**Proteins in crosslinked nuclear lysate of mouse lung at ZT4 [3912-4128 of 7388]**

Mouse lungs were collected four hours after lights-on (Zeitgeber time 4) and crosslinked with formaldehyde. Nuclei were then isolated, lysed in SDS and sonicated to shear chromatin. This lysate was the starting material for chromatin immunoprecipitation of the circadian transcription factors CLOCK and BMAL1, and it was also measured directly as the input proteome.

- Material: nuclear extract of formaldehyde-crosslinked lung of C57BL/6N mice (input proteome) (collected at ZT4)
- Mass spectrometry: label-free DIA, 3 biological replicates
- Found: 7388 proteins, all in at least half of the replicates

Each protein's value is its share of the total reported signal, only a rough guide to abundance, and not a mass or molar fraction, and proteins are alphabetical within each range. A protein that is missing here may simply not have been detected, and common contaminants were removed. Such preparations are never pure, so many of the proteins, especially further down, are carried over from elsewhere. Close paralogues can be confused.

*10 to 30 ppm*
- Isoform of Q8BRV5, RIKEN cDNA 2900026A02 gene (2900026A02Rik)
- Acetoacetyl-CoA synthetase (Aacs): annotated in: cytoplasm and cytosol
- Phospholipid-transporting ATPase ABCA3 (Abca3): annotated in: endosome and multivesicular body membrane
- Monoacylglycerol lipase ABHD6 (Abhd6): annotated in: late endosome membrane and lysosome
- Acyl-coenzyme A thioesterase 11 (Acot11): annotated in: mitochondrion and cytoplasm
- Acyl-coenzyme A thioesterase 8 (Acot8): annotated in: peroxisome
- Adenylate cyclase type 9 (Adcy9): annotated in: cell membrane
- Beta-adducin (Add2): annotated in: cytoplasm and cytoskeleton
- Adhesion G protein-coupled receptor L3 (Adgrl3): annotated in: cell membrane and postsynaptic cell membrane
- Hydroxyacid-oxoacid transhydrogenase, mitochondrial (Adhfe1): annotated in: mitochondrion
- Adipose-secreted signaling protein (Adissp): annotated in: secreted
- RAC-alpha serine/threonine-protein kinase (Akt1): annotated in: cytoplasm and nucleus
- Delta-aminolevulinic acid dehydratase (Alad): annotated in: cytoplasm and cytosol
- Dol-P-Glc:Glc(2)Man(9)GlcNAc(2)-PP-Dol alpha-1,2-glucosyltransferase (Alg10b): annotated in: endoplasmic reticulum
- Aminomethyltransferase, mitochondrial (Amt): annotated in: mitochondrion
- Angiopoietin-2 (Angpt2): annotated in: secreted
- Ankyrin repeat and KH domain containing 1 (Ankhd1)
- Amine oxidase [copper-containing] 3 (Aoc3): annotated in: cell membrane
- Methylthioribulose-1-phosphate dehydratase (Apip): annotated in: cytoplasm
- Brefeldin A-inhibited guanine nucleotide-exchange protein 1 (Arfgef1): annotated in: cytoplasm and perinuclear region
- Arfaptin-2 (Arfip2): annotated in: Golgi
- Rho GTPase-activating protein 12 (Arhgap12)
- Rho GTPase-activating protein 26 (Arhgap26): annotated in: cell junction and focal adhesion
- Rho GTPase-activating protein 27 (Arhgap27): annotated in: cytoplasm and membrane
- Damage-control phosphatase ARMT1 (Armt1)
- Arf-GAP with SH3 domain, ANK repeat and PH domain-containing protein 1 (Asap1): annotated in: cytoplasm and membrane
- Activating signal cointegrator 1 complex subunit 3 (Ascc3): annotated in: nucleus and cytoplasm
- Asparagine synthetase [glutamine-hydrolyzing] (Asns)
- Abnormal spindle-like microcephaly-associated protein homolog (Aspm): annotated in: cytoplasm and cytoskeleton
- ATP synthase F(0) complex subunit k, mitochondrial (Atp5mk): annotated in: mitochondrion
- Bromodomain adjacent to zinc finger domain protein 2A (Baz2a): annotated in: nucleus and nucleolus
- Beclin-1 (Becn1): annotated in: cytoplasm and Golgi
- Bleomycin hydrolase (Blmh): annotated in: cytoplasm and cytoplasmic granule
- Vesicle transport protein SEC20 (Bnip1): annotated in: endoplasmic reticulum and mitochondrion
- Biorientation of chromosomes in cell division protein 1 (Bod1): annotated in: cytoplasm and cytoskeleton
- Splicing factor Cactin (Cactin): annotated in: nucleus and cytoplasm
- Caspase recruitment domain-containing protein 19 (Card19): annotated in: endoplasmic reticulum and mitochondrion
- Histone-arginine methyltransferase CARM1 (Carm1): annotated in: nucleus and cytoplasm
- Caspase-3 (Casp3): annotated in: cytoplasm
- Caspase-7 (Casp7): annotated in: cytoplasm and cytosol
- Coiled-coil domain-containing protein 50 (Ccdc50): annotated in: cytoplasm
- Pre-mRNA-processing factor 17 (Cdc40): annotated in: nucleus
- Cyclin-dependent kinase 18 (Cdk18)
- CDKN2A-interacting protein (Cdkn2aip): annotated in: nucleus and nucleoplasm
- Charged multivesicular body protein 2a (Chmp2a): annotated in: late endosome membrane and cytoplasm
- Metal transporter CNNM3 (Cnnm3): annotated in: cell membrane
- Conserved oligomeric Golgi complex subunit 1 (Cog1): annotated in: Golgi
- Conserved oligomeric Golgi complex subunit 3 (Cog3): annotated in: Golgi
- Conserved oligomeric Golgi complex subunit 4 (Cog4): annotated in: cytoplasm and cytosol
- Conserved oligomeric Golgi complex subunit 7 (Cog7): annotated in: Golgi
- Protein disulfide isomerase Creld1 (Creld1): annotated in: membrane
- Cathepsin Z (Ctsz): annotated in: lysosome
- NADPH oxidase 2 (Cybb): annotated in: cell membrane
- 24-hydroxycholesterol 7-alpha-hydroxylase (Cyp39a1): annotated in: endoplasmic reticulum and microsome membrane
- Cytochrome P450 4A10 (Cyp4a10): annotated in: endoplasmic reticulum and microsome membrane
- Small ribosomal subunit protein mS29 (Dap3): annotated in: mitochondrion
- DENN/MADD domain containing 4A (Dennd4a)
- Derlin-1 (Derl1): annotated in: endoplasmic reticulum
- Diacylglycerol kinase eta (Dgkh): annotated in: cytoplasm and cell membrane
- Diablo IAP-binding mitochondrial protein (Diablo): annotated in: mitochondrion and cytoplasm
- Dipeptidyl peptidase 9 (Dpp9): annotated in: cytoplasm and cytosol
- Protein Dr1 (Dr1): annotated in: nucleus
- Deoxyuridine 5'-triphosphate nucleotidohydrolase (Dut): annotated in: nucleus
- Enhancer of mRNA-decapping protein 3 (Edc3): annotated in: cytoplasm and p-body
- Eukaryotic elongation factor 2 kinase (Eef2k)
- Eukaryotic translation initiation factor 4E type 2 (Eif4e2): annotated in: cytoplasm and p-body
- ER membrane protein complex subunit 4 (Emc4): annotated in: endoplasmic reticulum
- Enolase-phosphatase E1 (Enoph1): annotated in: cytoplasm and nucleus
- Endoplasmic reticulum lectin 1 (Erlec1): annotated in: endoplasmic reticulum
- Ecotropic viral integration site 5 protein (Evi5): annotated in: nucleus and cytoplasm
- Acyl-CoA (8-3)-desaturase (Fads1): annotated in: endoplasmic reticulum and mitochondrion
- FAS-associated factor 1 (Faf1): annotated in: nucleus
- F-box/LRR-repeat protein 8 (Fbxl8)
- Tyrosine-protein kinase Fes/Fps (Fes): annotated in: cytoplasm and cytosol
- Fibroblast growth factor 1 (Fgf1): annotated in: secreted and cytoplasm
- FGFR1 oncogene partner 2 homolog (Fgfr1op2): annotated in: cytoplasm
- Formin-like protein 3 (Fmnl3): annotated in: cytoplasm and cell membrane
- FYVE and coiled-coil domain-containing protein 1 (Fyco1): annotated in: cytoplasmic vesicle and autophagosome
- GRB2-associated-binding protein 1 (Gab1)
- Polypeptide N-acetylgalactosaminyltransferase 1 (Galnt1): annotated in: Golgi and secreted
- FAD-linked sulfhydryl oxidase ALR (Gfer): annotated in: mitochondrion
- GEM-interacting protein (Gmip)
- Guanine nucleotide-binding protein subunit beta-4 (Gnb4)
- Golgi phosphoprotein 3 (Golph3): annotated in: Golgi and mitochondrion
- Growth factor receptor-bound protein 7 (Grb7): annotated in: cytoplasm and cell projection
- General transcription factor IIH subunit 2 (Gtf2h2): annotated in: nucleus
- Glycogen [starch] synthase, liver (Gys2)
- 5'-deoxynucleotidase HDDC2 (Hddc2)
- Hdc homolog, cell cycle regulator (Heca)
- E3 ubiquitin-protein ligase HECTD3 (Hectd3): annotated in: cytoplasm and perinuclear region
- Hyccin (Hycc1): annotated in: cytoplasm and cytosol
- Isoform of A0A1Y7VJN6, Immunoglobulin heavy constant gamma 3 (Ighg3)
- Zinc finger protein Aiolos (Ikzf3): annotated in: nucleus and cytoplasm
- Integrin beta-6 (Itgb6): annotated in: cell membrane and cell junction
- Transcription factor JunD (Jund): annotated in: nucleus
- Kalirin (Kalrn): annotated in: cytoplasm and cytoskeleton
- LEM domain-containing protein 2 (Lemd2): annotated in: nucleus and cytoplasm
- RNA polymerase-associated protein LEO1 (Leo1): annotated in: nucleus
- Leucine-rich repeat and calponin homology domain-containing protein 4 (Lrch4): annotated in: cell membrane
- Microtubule-associated protein 6 (Map6): annotated in: cytoplasm and cytoskeleton
- Acyl-coenzyme A thioesterase MBLAC2 (Mblac2): annotated in: endoplasmic reticulum and cell membrane
- Mini-chromosome maintenance complex-binding protein (Mcmbp): annotated in: nucleus
- Tyrosine-protein kinase Mer (Mertk): annotated in: cell membrane
- Mitofusin-2 (Mfn2): annotated in: mitochondrion
- Major facilitator superfamily domain-containing protein 10 (Mfsd10): annotated in: nucleus and cell membrane
- Ubiquitin carboxyl-terminal hydrolase MINDY-1 (Mindy1)
- Myeloid leukemia factor 1 (Mlf1): annotated in: cytoplasm and nucleus
- Myeloid leukemia factor 2 (Mlf2): annotated in: cytoplasm and nucleus
- Small ribosomal subunit protein mS31 (Mrps31): annotated in: mitochondrion
- Ribosome-recycling factor, mitochondrial (Mrrf): annotated in: mitochondrion
- Methionine-R-sulfoxide reductase B2, mitochondrial (Msrb2): annotated in: mitochondrion
- Metastasis-associated protein MTA1 (Mta1): annotated in: nucleus and cytoplasm
- Myotubularin (Mtm1): annotated in: cytoplasm and cell membrane
- Phosphatidylinositol-3-phosphate phosphatase MTMR1 (Mtmr1): annotated in: cell membrane and cytoplasm
- Nuclear autoantigenic sperm protein (Nasp): annotated in: cytoplasm and nucleus
- Neurochondrin (Ncdn): annotated in: cytoplasm and cytosol
- Neutrophil cytosol factor 1 (Ncf1): annotated in: cytoplasm and cytosol
- Neutrophil cytosol factor 2 (Ncf2): annotated in: cytoplasm
- NCK-interacting protein with SH3 domain (Nckipsd): annotated in: nucleus
- NADH dehydrogenase [ubiquinone] 1 alpha subcomplex assembly factor 2 (Ndufaf2): annotated in: mitochondrion
- Protein arginine methyltransferase NDUFAF7, mitochondrial (Ndufaf7): annotated in: mitochondrion
- Ribosome quality control complex subunit NEMF (Nemf): annotated in: cytoplasm and cytosol
- NHS-like protein 2 (Nhsl2)
- Protein NipSnap homolog 3B (Nipsnap3b): annotated in: cytoplasm and cytosol
- NADPH oxidase 4 (Nox4): annotated in: cytoplasm and endoplasmic reticulum
- MLV-related proviral Env polyprotein (P10404): annotated in: virion membrane and cell membrane
- Protein mono-ADP-ribosyltransferase PARP12 (Parp12): annotated in: nucleus and Golgi
- Protein mono-ADP-ribosyltransferase PARP4 (Parp4): annotated in: cytoplasm and nucleus
- Procollagen C-endopeptidase enhancer 1 (Pcolce): annotated in: secreted
- Platelet-derived growth factor receptor alpha (Pdgfra): annotated in: cell membrane and cell projection
- Pyruvate dehydrogenase phosphatase regulatory subunit, mitochondrial (Pdpr): annotated in: mitochondrion
- Proline-, glutamic acid- and leucine-rich protein 1 (Pelp1): annotated in: nucleus and nucleolus
- Geranylgeranyl transferase type-1 subunit beta (Pggt1b)
- Phosphatase and actin regulator 1 (Phactr1): annotated in: cytoplasm and synapse
- Phosphatase and actin regulator (Phactr2)
- Phosphoinositide 3-kinase adapter protein 1 (Pik3ap1): annotated in: cytoplasm and cell membrane
- Phosphatidylinositol 4,5-bisphosphate 3-kinase catalytic subunit beta isoform (Pik3cb): annotated in: cytoplasm and nucleus
- Phosphatidylinositol 5-phosphate 4-kinase type-2 beta (Pip4k2b): annotated in: endoplasmic reticulum and cell membrane
- Membrane-associated phosphatidylinositol transfer protein 1 (Pitpnm1): annotated in: cytoplasm and Golgi
- Pyruvate kinase PKLR (Pklr)
- Serine/threonine-protein kinase N2 (Pkn2): annotated in: cytoplasm and nucleus
- Phospholipase A and acyltransferase 3 (Plaat3): annotated in: cell membrane and cytoplasm
- Pleckstrin homology domain-containing family A member 2 (Plekha2): annotated in: cytoplasm and cell membrane
- Patatin-like phospholipase domain-containing protein 6 (Pnpla6): annotated in: endoplasmic reticulum
- DNA-directed RNA polymerases I, II, and III subunit RPABC1 (Polr2e): annotated in: nucleus and nucleolus
- Peptidyl-prolyl cis-trans isomerase G (Ppig): annotated in: nucleus
- Apoptosis-stimulating of p53 protein 1 (Ppp1r13b): annotated in: cytoplasm and nucleus
- U4/U6 small nuclear ribonucleoprotein Prp31 (Prpf31): annotated in: nucleus and cajal body
- Prostamide/prostaglandin F synthase (Prxl2b): annotated in: cytoplasm and cytosol
- Prostaglandin reductase 2 (Ptgr2): annotated in: cytoplasm
- Phosphatidylglycerophosphatase and protein-tyrosine phosphatase 1 (Ptpmt1): annotated in: mitochondrion
- Tyrosine-protein phosphatase non-receptor type 14 (Ptpn14): annotated in: cytoplasm and cytoskeleton
- Tyrosine-protein phosphatase non-receptor type 21 (Ptpn21): annotated in: cytoplasm and cytoskeleton
- Tyrosine-protein phosphatase non-receptor type 9 (Ptpn9): annotated in: cytoplasm
- Receptor-type tyrosine-protein phosphatase alpha (Ptpra): annotated in: cell membrane and cell junction
- Receptor-type tyrosine-protein phosphatase delta (Ptprd): annotated in: membrane
- Splicing factor C9orf78 homolog (Q3TQI7): annotated in: nucleus and chromosome
- RalA-binding protein 1 (Ralbp1): annotated in: cell membrane and cytoplasm
- RNA binding protein fox-1 homolog 2 (Rbfox2): annotated in: nucleus and cytoplasm
- RNA-binding protein 38 (Rbm38): annotated in: cytoplasm and cytosol
- Raftlin-2 (Rftn2): annotated in: cell membrane
- Rho family-interacting cell polarization regulator 1 (Ripor1): annotated in: cytoplasm and Golgi
- Ribonuclease H2 subunit A (Rnaseh2a): annotated in: nucleus
- E3 ubiquitin-protein ligase RNF31 (Rnf31): annotated in: cytoplasm
- Retinoic acid receptor RXR-alpha (Rxra): annotated in: nucleus and cytoplasm
- Sterile alpha motif domain-containing protein 9-like (Samd9l): annotated in: early endosome and mitochondrion
- Histone deacetylase complex subunit SAP130 (Sap130): annotated in: nucleus
- Protein SCO1 homolog, mitochondrial (Sco1): annotated in: mitochondrion
- Sideroflexin-1 (Sfxn1): annotated in: mitochondrion
- Shootin-1 (Shtn1): annotated in: perikaryon and cell projection
- Solute carrier family 12 member 7 (Slc12a7): annotated in: cell membrane
- Long-chain fatty acid transport protein 4 (Slc27a4): annotated in: endoplasmic reticulum
- Sphingomyelin phosphodiesterase 4 (Smpd4): annotated in: endoplasmic reticulum and Golgi
- Vacuolar-sorting protein SNF8 (Snf8): annotated in: cytoplasm and endosome membrane
- Sorting nexin-21 (Snx21): annotated in: cytoplasmic vesicle membrane and early endosome membrane
- Sp110 nuclear body protein (Sp110): annotated in: nucleus
- Signal transducer and activator of transcription 5B (Stat5b): annotated in: cytoplasm and nucleus
- Serine/threonine-protein kinase 10 (Stk10): annotated in: cell membrane
- Serine/threonine-protein kinase 26 (Stk26): annotated in: cytoplasm and Golgi
- Stonin-1 (Ston1): annotated in: cytoplasm and membrane
- E3 ubiquitin-protein ligase CHIP (Stub1): annotated in: cytoplasm and nucleus
- Syntaxin-17 (Stx17): annotated in: endoplasmic reticulum and smooth endoplasmic reticulum membrane
- Syntaxin-2 (Stx2): annotated in: membrane
- FACT complex subunit SPT16 (Supt16h): annotated in: nucleus and chromosome
- Surfeit locus protein 4 (Surf4): annotated in: endoplasmic reticulum and Golgi
- Symplekin (Sympk): annotated in: cytoplasm and cytoskeleton
- Isoform of E9QAP7, TATA-box binding protein associated factor 4 (Taf4)
- Transcription initiation factor TFIID subunit 7 (Taf7): annotated in: nucleus
- TBC1 domain family member 2B (Tbc1d2b): annotated in: early endosome
- Telethonin (Tcap): annotated in: cytoplasm and myofibril
- Tudor domain-containing protein 3 (Tdrd3): annotated in: cytoplasm and nucleus
- Transforming growth factor-beta receptor-associated protein 1 (Tgfbrap1): annotated in: cytoplasm and early endosome
- Cytotoxic granule associated RNA binding protein TIA1 (Tia1): annotated in: nucleus and cytoplasm
- Fructose-2,6-bisphosphatase TIGAR (Tigar): annotated in: cytoplasm and nucleus
- Mitochondrial import inner membrane translocase subunit Tim10 (Timm10): annotated in: mitochondrion
- Transmembrane emp24 domain-containing protein 3 (Tmed3): annotated in: endoplasmic reticulum and Golgi
- Transmembrane protein 65 (Tmem65): annotated in: cell membrane and mitochondrion
- Traf2 and NCK-interacting protein kinase (Tnik): annotated in: nucleus and cytoplasm
- Troponin I, slow skeletal muscle (Tnni1)
- Trafficking protein particle complex subunit 5 (Trappc5): annotated in: Golgi and endoplasmic reticulum
- E3 ubiquitin-protein ligase TRIM47 (Trim47): annotated in: cytoplasm and nucleus
- Gamma-tubulin complex component 2 (Tubgcp2): annotated in: cytoplasm and cytoskeleton
- Thioredoxin domain-containing protein 15 (Txndc15): annotated in: cell projection and cilium membrane
- Thioredoxin-interacting protein (Txnip): annotated in: cytoplasm
- Ubiquitin-conjugating enzyme E2 variant 3 (Uevld)
- Harmonin-binding protein USHBP1 (Ushbp1)
- Ubiquitin carboxyl-terminal hydrolase 12 (Usp12): annotated in: nucleus and cytoplasm
- USP6 N-terminal-like protein (Usp6nl): annotated in: Golgi and cytoplasmic vesicle
- Deubiquitinating protein VCPIP1 (Vcpip1): annotated in: nucleus and cytoplasm
- Syndetin (Vps50): annotated in: recycling endosome and membrane
- Vesicle transport through interaction with t-SNAREs homolog 1A (Vti1a): annotated in: Golgi
- WW domain-binding protein 2 (Wbp2): annotated in: cytoplasm and nucleus
- WD repeat-containing protein 44 (Wdr44): annotated in: cytoplasm and cytosol
- Xyloside xylosyltransferase 1 (Xxylt1): annotated in: endoplasmic reticulum
- Zinc finger C3HC-type protein 1 (Zc3hc1): annotated in: nucleus
- Zinc finger protein 69 (Zfp69): annotated in: nucleus
- Zinc finger protein 512 (Znf512): annotated in: nucleus